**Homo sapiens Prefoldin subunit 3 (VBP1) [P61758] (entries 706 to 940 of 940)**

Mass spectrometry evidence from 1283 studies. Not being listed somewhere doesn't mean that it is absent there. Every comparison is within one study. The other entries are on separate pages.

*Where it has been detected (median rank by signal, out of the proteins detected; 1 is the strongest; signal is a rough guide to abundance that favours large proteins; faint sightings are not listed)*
adrenal gland: #2700 of 6300 (3 studies, 1400 to 3300)
colon submucosa/wall: #1800 of 3000 (1 study)
adipose tissue mast cells: #1800 of 3000 (1 study)
craniopharyngioma: #2000 of 3600 (1 study)
Purkinje cells: #2000 of 3400 (1 study)
HaCaT cells (Homo sapiens with Human alphaherpesvirus 1): #2600 of 5800 (1 study)
meninges: #1700 of 2400 (1 study)
rectal cancer: #2200 of 4000 (1 study)
liver sinusoidal endothelial cells: #2800 of 6800 (1 study)
SU.86.86 cells: #3100 of 7900 (1 study)
exocrine pancreas parenchyma: #2700 of 5900 (1 study)
acute myeloid leukemia cells: #2300 of 4300 (1 study)
thoracic aorta: #2900 of 6800 (1 study)
muscle-tendon tissue: #1900 of 3000 (1 study)
colon goblet cells: #2900 of 6800 (1 study)
HSC-6 cells: #2000 of 3200 (1 study)
fibroblastic foci: #1800 of 2700 (1 study)
HSMM-C3 cells: #2300 of 4100 (1 study)
skin tumor: #2900 of 6500 (1 study)
UPMM3 cells: #2000 of 3200 (1 study)
lung microvascular endothelial cells: #2400 of 4600 (1 study)
placental villi (Homo sapiens with Zika virus): #2100 of 3200 (1 study)
UPMM2 cells: #2000 of 3000 (1 study)
ovarian carcinoma: #2400 of 4400 (1 study)
HFF-1 cells (Homo sapiens with Human betaherpesvirus 5): #2600 of 5100 (1 study)
KM12 cells: #2700 of 5500 (2 studies, 2400 to 3000)
TIG-3 cells: #3000 of 6700 (1 study)
liver: #2600 of 4900 (12 studies, middle half 2200 to 3300)
kidney tubules: #2600 of 5000 (1 study)
jejunal enterocytes: #2900 of 6200 (1 study)
MCF7-TR cells: #2100 of 3100 (1 study)
jejunal mucosa: #3000 of 6400 (1 study)
differentiated neurons: #2200 of 3200 (1 study)
bone marrow plasma cells: #2700 of 4900 (2 studies, 2600 to 2700)
prostate: #2600 of 4700 (2 studies, 1300 to 3900)
hepatocytes: #2200 of 3300 (3 studies, 2000 to 2400)
sperm: #2800 of 5000 (4 studies, 960 to 4000)
451Lu cells: #2500 of 4000 (1 study)
placenta barrier model: #3400 of 7000 (1 study)
colorectal adenoma: #2900 of 5200 (2 studies, 2800 to 3100)
HCCLM3 cells: #3200 of 5800 (1 study)
RH36 cells: #2700 of 4300 (1 study)
brainstem: #2700 of 4000 (1 study)
endometrium: #2700 of 4000 (1 study)
carotid atherosclerotic plaque: #3000 of 4400 (1 study)
N/TERT-1 keratinocytes: #3800 of 6900 (1 study)
hepatic stellate cells: #3800 of 6400 (1 study)
D283 Med cells: #5400 of 9600 (1 study)

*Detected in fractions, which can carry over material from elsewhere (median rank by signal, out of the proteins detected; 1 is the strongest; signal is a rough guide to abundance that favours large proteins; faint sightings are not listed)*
NCI-H2081 cells, culture medium: #160 of 1400 (1 study)
OE21 cells, culture medium: #180 of 1200 (1 study)
MDA-MB-231 cells, culture medium: #290 of 3000 (1 study)
naive pluripotent stem cells, chromatin: #400 of 5600 (1 study)
PANC-1 cells, culture medium: #330 of 2800 (1 study)
iPSC-derived motor neurons, synaptosomes: #390 of 3300 (1 study)
brain microvascular endothelial cells, culture medium: #290 of 1700 (1 study)
HEK293 cells, culture medium: #360 of 2500 (1 study)
HEK293F cells, cytoplasm: #560 of 5700 (1 study)
HEK293 cells, cytosol: #440 of 3500 (1 study)
apoptotic bodies, extracellular vesicles: #360 of 2200 (1 study)
LS1034 cells, culture medium: #630 of 5700 (1 study)
NB-EBC1 cells, plasma membrane: #590 of 5000 (1 study)
cerebral cortex, synaptoneurosomes: #640 of 5400 (1 study)
fibroblasts, cytosol (Homo sapiens with Murine respirovirus): #690 of 5900 (1 study)
fibroblasts, cytosol: #700 of 6100 (1 study)
glioblastoma cells, culture medium: #450 of 2400 (1 study)
KM12L4a cells, culture medium: #500 of 2700 (1 study)
MDA-MB-231 cells, cytosol: #640 of 4200 (1 study)
HEK293 cells, soluble fraction: #650 of 4300 (1 study)
HBEC34-KT cells, culture medium: #370 of 1400 (1 study)
THP-1 cells, culture medium: #450 of 2000 (1 study)
HEK293T cells, extracellular vesicles: #660 of 4200 (1 study)
HCC4018 cells, culture medium: #420 of 1500 (1 study)
Huh7 cells, cytoplasm: #840 of 5700 (1 study)
engineered vascular tissue, ECM-enriched extract (guanidine): #1000 of 7800 (1 study)
iPSC-derived astrocytes, extracellular vesicles: #720 of 3600 (1 study)
BLaER1 cells, chromatin: #830 of 4800 (1 study)
engineered vascular tissue, soluble extract: #1100 of 8100 (1 study)
iPSC-derived astrocytes, extracellular vesicles (Homo sapiens with JC polyomavirus): #760 of 3600 (1 study)
U937 cells, culture medium: #580 of 2100 (1 study)
lung cancer cell lines, culture medium: #820 of 4100 (1 study)
3D bone model, culture medium: #630 of 2300 (1 study)
NBL-S cells, plasma membrane: #940 of 4800 (1 study)
MIA PaCa-2 cells, culture medium: #700 of 2600 (1 study)
HCT116 cells, culture medium: #710 of 2500 (1 study)
HCT116 cells, cytoplasm: #820 of 3200 (1 study)
fetal cortex cerebroids, cellular CHAPS-soluble fraction: #760 of 2700 (1 study)
NGP cells, plasma membrane: #1100 of 5500 (1 study)
pancreatic cancer cell lines, culture medium: #970 of 4100 (1 study)
neuroblastoma xenograft, plasma membrane: #1000 of 4400 (1 study)
NLF cells, plasma membrane: #1000 of 4300 (1 study)
colorectal cancer cell lines, culture medium: #1000 of 4100 (1 study)
iPSC-derived astrocytes, culture medium: #890 of 3100 (1 study)
pancreatic ductal adenocarcinoma cells, secretome: #880 of 3100 (1 study)
BEAS-2B cells, cytoplasm: #1000 of 3800 (1 study)
IMR-90 cells, soluble fraction: #1400 of 7100 (1 study)
HUVEC, culture medium: #920 of 3100 (1 study)
SH-SY5Y cells, plasma membrane: #1200 of 4600 (1 study)
SK-N-BE(2)-C cells, plasma membrane: #1300 of 4900 (1 study)
K562 cells, NP-40-soluble fraction: #1400 of 5400 (1 study)
cancer-associated fibroblasts, culture medium: #1200 of 4100 (1 study)
SW480 cells, culture medium: #1400 of 5100 (1 study)
fibroblasts, organelles (Homo sapiens with Murine respirovirus): #1900 of 6700 (1 study)
A549 cells, late endosomes (Homo sapiens with Influenza A virus): #2100 of 7200 (1 study)
A549 cells, early endosomes (Homo sapiens with Influenza A virus): #2100 of 7400 (1 study)

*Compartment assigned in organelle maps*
cytosol: U2OS cells, Flp-In 293 cells, HFFF2 cells, SGBS adipocytes, SGBS preadipocytes, THP-1 cells, iNeurons, CFBE41o- cells, A549 cells
cytoplasm: MRC-5 cells, fibroblasts, liver, HCT116 cells

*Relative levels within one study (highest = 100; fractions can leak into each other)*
haematopoietic and lymphoid cancer cell lines 100, autonomic ganglia cancer cell lines 62, prostate cancer cell lines 56, skin cancer cell lines 54, down to biliary tract cancer cell lines 27
SUM149PT cells 100, BT-20 cells 85, MDA-MB-157 cells 84, HCC38 cells 79, down to CAL-51 cells 57
cortical neurons 100, neural progenitor cells 58, induced pluripotent stem cells 21
HT-29 cells 100, RKO cells 60, induced pluripotent stem cells 41
PL-21 cells 100, SET-2 cells 93, UT-7 cells 91, SKM-1 cells 87, down to ML-2 cells 38
COR-L24 cells 100, TT cells 90, KYSE-270 cells 43, SU.86.86 cells 21
HLF cells 100, HLE cells 98, SNU-387 cells 77, HuH-1 cells 73, down to HepG2 cells 42
NCI-H1975 cells 100, BLM cells 99, NCI-H2030 cells 91, Jurkat cells 85, down to A431 cells 49
Panc 10.05 cells 100, SW1990 cells 98, PANC-1 cells 90, AsPC-1 cells 71, down to HPAC cells 31
HLF cells 100, HLE cells 98, SNU-387 cells 76, HuH-1 cells 74, down to HepG2 cells 42
NCI-H23 cells culture medium 100, NCI-H1975 cells culture medium 47, NCI-H1437 cells culture medium 35
JHOC-5 cells 100, ES-2 cells 85, A2780 cells 82, OVSAHO cells 76, down to CaOV3 cells 50
reticulocytes 100, bone marrow reticulocytes 73, red blood cells 14
fractions of neural stem cells: cytosol 100, whole 97, nucleus 32
fractions of HEK293T cells: microsomes 100, whole 64, REEP5-positive ER membrane vesicles 39

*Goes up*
EBV infection (2 days) vs uninfected, in primary B cells isolated from human peripheral blood and cultured: 1.3-fold (n=3)
EBV infection (4 days) vs uninfected, in primary B cells isolated from human peripheral blood and cultured: 1.4-fold (n=3)
BT-549 triple-negative breast cancer cells vs non-tumorigenic MCF-10A cells, in human BT-549 breast cancer cells vs human MCF-10A breast epithelial cells: 1.5-fold (n=9)
SARS-CoV-2 infection (24 h) vs mock, in human Calu-3 cells: 1.8-fold (n=3)
day 43 vs day 0 of differentiation, in human cerebral organoids derived from stem cells: 1.6-fold (n=4)
day 70 vs day 0 of differentiation, in human cerebral organoids derived from stem cells: 1.9-fold (n=4)
day 120 vs day 0 of differentiation, in human cerebral organoids derived from stem cells: 1.8-fold (n=4)
colorectal cancer vs adenoma, in colorectal carcinoma tissue vs colorectal adenoma tissue: 1.6-fold (n=30)
cortical organoids (IDMA medium) vs undifferentiated iPSCs, in 10-week cortical organoids differentiated from human induced pluripotent stem cells vs human induced pluripotent stem cells (UCLiOO017-A-1 line): 1.8-fold (n=3)
heat shock vs control, in crude chromatin fraction of human HEK293 cells: 1.9-fold (n=3)
heat shock followed by recovery vs control, in crude chromatin fraction of human HEK293 cells: 1.8-fold (n=3)
HNF4A DNA-binding domain deletion vs wild type, at day 16, in immature hepatocytes (day 16 of differentiation) derived from human embryonic stem cells: 1.6-fold (n=4)
Inflachromene (5 days) vs untreated, in proliferative early-passage human IMR90 lung fibroblasts: 1.8-fold (n=3)
day 2 vs day 0 of neuronal differentiation, in H9 human embryonic stem cells differentiating into induced neurons by NGN2 induction: 1.4-fold (n=2)
day 4 vs day 0 of neuronal differentiation, in H9 human embryonic stem cells differentiating into induced neurons by NGN2 induction: 1.5-fold (n=2)
day 6 vs day 0 of neuronal differentiation, in H9 human embryonic stem cells differentiating into induced neurons by NGN2 induction: 1.7-fold (n=2)
day 8 vs day 0 of neuronal differentiation, in H9 human embryonic stem cells differentiating into induced neurons by NGN2 induction: 1.9-fold (n=2); this study has 2 more such comparisons
9 days of differentiation vs undifferentiated iPSCs, in human iPSC-derived NGN2-induced glial-free excitatory neurons (igNeurons) differentiated from iPSCs: 2.2-fold (n=3)
day 40 neurons vs undifferentiated iPSCs, in human iPSC-derived NGN2-induced glial-free excitatory neurons (igNeurons) differentiated from iPSCs: 1.9-fold (n=3)
day 7 of neuronal induction vs undifferentiated iPSCs, in human iPSC-derived cells carrying doxycycline-inducible NGN2, cultured feeder-free: 1.7-fold (n=3)
day 14 of neuronal differentiation vs undifferentiated iPSCs, in human KOLF2.1J iPSCs differentiated into neurons in culture: 1.6-fold (n=5)
day 21 of neuronal differentiation vs undifferentiated iPSCs, in human KOLF2.1J iPSCs differentiated into neurons in culture: 1.6-fold (n=5)
day 28 of neuronal differentiation vs undifferentiated iPSCs, in human KOLF2.1J iPSCs differentiated into neurons in culture: 1.5-fold (n=5)
ATP6V1E1 knockdown vs non-targeting control, in lysosomes isolated by Lyso-IP from human K562 CRISPRi cells (total lysosomal extract): 1.7-fold (n=3)
hepatocellular carcinoma tumor vs adjacent non-tumor tissue, in liver tissue from patients with hepatocellular carcinoma: 1.8-fold (n=124)
hepatocellular carcinoma tumor vs matched adjacent non-tumor tissue, in liver tissue of hepatocellular carcinoma patients: 1.9-fold (n=8)
liver metastasis vs normal adjacent colon mucosa, in liver tissue of patients with metastatic colorectal cancer vs colon tissue of patients with metastatic colorectal cancer: 2.2-fold (n=4)
classical Hodgkin lymphoma cells vs small lymphocytic lymphoma cells, in laser-microdissected cells from FFPE lymph node tissue of a patient with composite lymphoma: 2.6-fold (n=4, technical repeats)
ruxolitinib vs untreated, both in hypoxia (1% O2), in mitochondria isolated from human MCF-7 cells: 1.6-fold
10 nM crenolanib plus 50 nM HPI-1 vs DMSO control, in extracellular vesicles secreted by human MOLM-14 acute myeloid leukemia cells: 1.3-fold (n=3)
neural progenitor cells vs pluripotent stem cells, in neural progenitor cells differentiated from human induced pluripotent stem cells vs human induced pluripotent stem cells: 2.8-fold (n=6)
day 21 neural stem cells vs day 0 iPSCs, in 3D neural stem cell spheroids derived from human SBAD2 iPSCs by neural induction vs human SBAD2 induced pluripotent stem cells: 1.6-fold (n=5)
acinar cell carcinoma vs normal, in formalin-fixed paraffin-embedded pancreas tissue from people: 1.6-fold (n=9)
signet ring carcinoma cells vs non-cancerous epithelial cells, in laser-microdissected cells from formalin-fixed prostate tissue of a patient with signet ring cell carcinoma: 1.9-fold (n=3)
RAD23B siRNA vs non-targeting control siRNA, in etoposide-induced senescent cells, in human WI-38 fibroblasts made senescent by etoposide treatment: 1.6-fold (n=4)

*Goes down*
dBET6-resistant vs parental, in human A1847 ovarian cancer cells: 4.3-fold (n=4)
adipogenic differentiation (14 days) vs undifferentiated, in human bone marrow-derived mesenchymal stromal cells expanded in culture: 4.2-fold (n=5)
STM METTL3 inhibitor vs DMSO, in secreted proteins in conditioned medium of cultured human cells: 1.4-fold (n=4)
STM METTL3 inhibitor vs DMSO, in cultured human cells: 1.4-fold (n=4)
30 days of differentiation vs undifferentiated stem cells, in human neocortex-derived neuroepithelial stem cell cultures: 2.5-fold (n=3)
60 days of differentiation vs undifferentiated stem cells, in human neocortex-derived neuroepithelial stem cell cultures: 3.2-fold (n=3)
90 days of differentiation vs undifferentiated stem cells, in human neocortex-derived neuroepithelial stem cell cultures: 2.1-fold (n=3)
120 days of differentiation vs undifferentiated stem cells, in human neocortex-derived neuroepithelial stem cell cultures: 2.3-fold (n=2)
USP18 knockout vs wild type, both treated with IFN, in human HAP1 cells: 1.8-fold (n=3)
IFNα2a vs untreated, in USP18 knockout, in human HAP1 cells: 2.2-fold (n=3)
day 12 of hepatogenic differentiation vs day 0 undifferentiated, in human induced pluripotent stem cells undergoing hepatogenic differentiation: 1.6-fold (n=4)
day 12 of HC3X differentiation vs day 0 undifferentiated, in human induced pluripotent stem cells undergoing hepatogenic differentiation: 1.9-fold (n=4)
day 20 of HC3X differentiation vs day 0 undifferentiated, in human induced pluripotent stem cells undergoing hepatogenic differentiation: 2.3-fold (n=4)
narciclasine (24 h) vs DMSO, in human HMC3 microglial cells: 1.5-fold (n=3)
Torin2 (24 h) vs DMSO, in human HMC3 microglial cells: 1.7-fold (n=3)
day 5 vs day 3 of doxycycline-induced NGN3 differentiation, in human NGN3-inducible iPSC-derived neurons (NGN3m line) differentiated in culture: 1.9-fold (n=3)
day 7 of differentiation vs day 0 iPSCs, in human Ff-I01 iPSCs differentiated into hepatocyte-like cells in 2D culture: 1.9-fold (n=3)
day 9 of differentiation vs day 0 iPSCs, in human Ff-I01 iPSCs differentiated into hepatocyte-like cells in 2D culture: 1.6-fold (n=3)
day 11 of differentiation vs day 0 iPSCs, in human Ff-I01 iPSCs differentiated into hepatocyte-like cells in 2D culture: 2-fold (n=3)
day 13 of differentiation vs day 0 iPSCs, in human Ff-I01 iPSCs differentiated into hepatocyte-like cells in 2D culture: 2.4-fold (n=3); this study has 2 more such comparisons
apalutamide-resistant vs parental, in human LNCaP prostate cancer cells grown as 3D organoids in matrix: 2-fold (n=4)
co-culture with neural progenitor cells vs spheroids alone, in human MCF-7 breast cancer cells FACS-sorted from 3D spheroids: 1.5-fold (n=4)
palbociclib (7 days) vs DMSO, in serum-containing medium, in human MDA-MB-231 breast cancer cells: 1.4-fold (n=2)
500 nM brequinar (7 days) vs DMSO, in human PaTu-8902 pancreatic cancer cells: 1.5-fold (n=3)
erythrocytes vs circulating reticulocytes, in human erythrocytes isolated from peripheral blood vs human circulating reticulocytes isolated from peripheral blood: 5.3-fold (n=4)
day 3 vs day 0 of neuronal induction, 2D culture, in human ReNcell neural stem cells differentiated into neurons: 1.4-fold (n=2)
day 8 vs day 0 of neuronal induction, 2D culture, in human ReNcell neural stem cells differentiated into neurons: 1.5-fold (n=2)
day 18 vs day 0 of neuronal induction, 2D culture, in human ReNcell neural stem cells differentiated into neurons: 1.6-fold (n=2)
day 3 vs day 0 of neuronal induction, 3D culture, in human ReNcell neural stem cells differentiated into neurons: 1.5-fold (n=2); this study has 2 more such comparisons
retinoic acid in 10% FBS for 6 days vs undifferentiated, in human SH-SY5Y neuroblastoma cells: 1.6-fold (n=3)
2 days after wounding vs 1 day after wounding, in full-thickness skin biopsies from leg wounds of healthy older adults: 1.4-fold (n=14)
TNF plus Smac mimetic plus IDN-6556 (3 h) vs untreated, in culture supernatant of human U937 cells: 2.1-fold (n=4)
TNF plus Smac mimetic plus IDN-6556 (7 h) vs untreated, in culture supernatant of human U937 cells: 2.5-fold (n=4)
TA shRNA knockdown vs no knockdown, both with doxycycline for 9 days, in human WaGa Merkel cell carcinoma cells: 1.6-fold (n=3)

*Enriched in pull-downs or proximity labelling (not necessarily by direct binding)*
PIH1D1 BioID vs EGFP BioID, with FBS, in streptavidin pull-downs of BioID-labelled proteins from human Flp-In T-REx 293 cells: 2.5-fold (n=3)
PIH1D1 BioID vs EGFP BioID, starvation, in streptavidin pull-downs of BioID-labelled proteins from human Flp-In T-REx 293 cells: 4.1-fold (n=3)
UXT BioID vs EGFP BioID, with FBS, in streptavidin pull-downs of BioID-labelled proteins from human Flp-In T-REx 293 cells: 8.4-fold (n=3)
UXT BioID vs EGFP BioID, starvation, in streptavidin pull-downs of BioID-labelled proteins from human Flp-In T-REx 293 cells: 10-fold (n=3)
METTL3-BirA* (C-terminal) pull-down vs NLS-BirA*, in streptavidin BioID pull-downs from human HEK293 T-REx Flp-In cells: 2.6-fold (n=4)
anti-FLAG (FLAG-TCF7L1) pull-down vs IgG control, in chromatin immunoprecipitates from doxycycline-induced human H9-TCF7L1 embryonic stem cells: quantified only in FLAG-TCF7L1 (n=3)
STG-p62 pull-down vs p62 knockout pull-down, in GFP-Trap pull-downs from the membranous fraction of human Hap1 cells: 2.2-fold (n=3)
HDAC1-FLAG pull-down vs control pull-down, in anti-FLAG pull-downs from human HAP1 cells: 14-fold (n=3)
CSA-mClover pull-down vs untagged parental cell pull-down, in GFP-Trap pull-downs from chromatin-enriched extracts of human HCT116 cells: 4.2-fold (n=6)
TurboID-MCL1 pull-down vs TurboID-GFP alone, in streptavidin pull-downs from human HCT116 cells expressing TurboID-MCL1 vs streptavidin pull-downs from human HCT116 cells expressing TurboID-GFP: quantified only in MCL1 bait (n=3)
PP1alpha pull-down vs GFP alone, in Strep-Tactin pull-downs from human HEK293 Flp-In T-REx cells stably expressing Strep-HA tagged bait proteins: quantified only in PP1alpha bait (n=3)
K57A-Rlig1 pull-down vs bead control, menadione-treated cells, in pull-downs with recombinant K57A-Rlig1 from lysates of human HEK293 Rlig1-knockout cells vs pull-downs with beads alone from lysates of human HEK293 Rlig1-knockout cells: 6.7-fold (n=3)
anti-CCT3 IP vs mock IgG IP, cytoplasmic fraction, in pull-downs from the cytoplasmic fraction of DSP-crosslinked human HEK293-F cells: quantified only in cytoplasm CCT3 (n=4)
anti-CCT3 IP vs mock IgG IP, nuclear fraction, in pull-downs from the nuclear fraction of DSP-crosslinked human HEK293-F cells: 7.5-fold (n=4)
FLAG-PPM1D-C pull-down vs mock control pull-down, in anti-FLAG pull-downs from human HEK293T cells treated with MG132: 6.1-fold (n=3)
Halo-SAP25 1-200 pull-down vs Halo alone, in Halo-tag affinity purifications from transiently transfected human 293T cells: quantified only in SAP25 1-200 (n=2)
Halo-SAP25 del110-119 pull-down vs Halo alone, in Halo-tag affinity purifications from transiently transfected human 293T cells: quantified only in SAP25 del110-119 (n=3)
Halo-SAP25 del21-40 pull-down vs Halo alone, in Halo-tag affinity purifications from transiently transfected human 293T cells: quantified only in SAP25 del21-40 (n=3)
Halo-SAP25 LL149-150AA pull-down vs Halo alone, in Halo-tag affinity purifications from transiently transfected human 293T cells: quantified only in SAP25 LL149-150AA (n=3)
ASDURF-FLAG pull-down vs empty FLAG vector, in anti-FLAG pull-downs from human HEK293T cells: quantified only in ASDURF-FLAG (n=3)
wild-type URI1-FLAG pull-down vs empty FLAG vector, in anti-FLAG pull-downs from human HEK293T cells: quantified only in URI1 WT (n=3)
PSMC2-BirA* pull-down vs BirA* alone, in streptavidin pull-downs from human HEK293T (Flp-In T-REx 293) cells with tetracycline-induced expression of the biotin ligase BirA*, grown with biotin: 5.5-fold (n=4)
APEX2-HspB2 with equimolar HspB3 vs APEX2-NLS control, in streptavidin pull-downs of biotinylated proteins from human HEK293T cells: 2.9-fold (n=2)
HA-NS1 (F103/M106, G184) pull-down vs untransfected control, in anti-HA pull-downs from human HEK293T cells: quantified only in NS1 FM/G (n=4)
FLAG-TRAF7 WD40 pull-down vs empty FLAG vector, with Tri1 1-128-Strep co-expressed, in anti-FLAG pull-downs from human HEK293T cells co-expressing Tri1 residues 1-128-Strep: quantified only in WD40 bait, Tri1 1-128 (n=3)
HA-FBXO31(ΔF-box, D334N) pull-down vs no-bait control, untreated cells, in anti-HA pull-downs from FBXO31-knockout human HEK293T cells expressing HA-FBXO31(ΔF-box, D334N) vs FBXO31-knockout human HEK293T cells without HA-tagged bait, anti-HA pull-downs: quantified only in D334N IP (n=3)
POU5F1B-HA pull-down vs GFP control, in anti-HA pull-downs from human HT29 colorectal cancer cells with doxycycline-induced transgene: 6.6-fold (n=3)
GFP-WDR34 full-length pull-down vs GFP alone, in anti-GFP pull-downs from human hTERT-RPE1 WDR34-knockout cells stably expressing GFP-tagged proteins: 3-fold (n=2)
Flag-Tet2CD pull-down vs empty vector pull-down, in anti-FLAG pull-downs from human SW620 colon cancer cells: 4.1-fold (n=3, technical repeats)

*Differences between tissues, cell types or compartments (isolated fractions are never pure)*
nucleus vs cytosol, resting cells, in Homo sapiens CD4+ T cells: 4.3-fold lower (n=3)
membrane/organelle fraction vs cytosol, resting cells, in Homo sapiens CD4+ T cells: 3.3-fold lower (n=3)
nucleus vs cytoplasm in mock-infected cells, in Homo sapiens cultured cells: 7.4-fold lower (n=4)
supermeres vs extracellular vesicle pellet, 2D culture, in conditioned medium of human DiFi colorectal cancer cells: 2.8-fold higher (n=3)
nuclear vs cytoplasmic fraction, mock-infected, in Homo sapiens foreskin fibroblasts: 2.2-fold lower (n=3)
nuclear fraction vs cytoplasmic fraction, in Homo sapiens HEK293F cells: 3.1-fold lower (n=4)
HLE cells vs PH5CH hepatocytes, in Homo sapiens: 1.8-fold higher (n=3)
HT-29 cells vs iPSCs, in Homo sapiens: 2.3-fold higher (n=3)
MoVes vs small EVs, in extracellular vesicles from human MDA-MB-231 breast cancer cells: 1.9-fold higher (n=3)
nucleus vs whole cell input, in human neural stem cells: 2.9-fold lower (n=4)
nucleus vs cytosol, in human neural stem cells: 3.2-fold lower (n=4)
RKO cells vs iPSCs, in Homo sapiens: 1.4-fold higher (n=3)
extracellular vesicles vs whole cell lysate, in Homo sapiens trophectoderm stem cells: 2-fold higher (n=6)

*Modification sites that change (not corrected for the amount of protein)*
K52 acetylation (P61758): HDAC3 knockout with catalytically inactive HDAC3 vs wild type, in human HAP1 cells: 1.8-fold lower (n=3)
K59 acetylation (P61758): HDAC3 knockout with catalytically inactive HDAC3 vs wild type, in human HAP1 cells: 1.7-fold lower (n=3)
K70 acetylation (P61758): HDAC3 knockout with catalytically inactive HDAC3 vs wild type, in human HAP1 cells: 1.4-fold lower (n=3)